== Danio rerio smyhc1 Slow myosin heavy chain 1 [A0A0R4INI3] ==

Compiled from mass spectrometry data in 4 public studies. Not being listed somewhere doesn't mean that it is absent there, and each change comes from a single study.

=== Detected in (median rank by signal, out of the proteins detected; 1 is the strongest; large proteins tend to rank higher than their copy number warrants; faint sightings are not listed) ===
larval trunk	#10 of 5700 (1 study)
larva	#7 of 1300 (1 study)
eye	#240 of 560 (1 study)
endothelial cells	#910 of 2000 (1 study)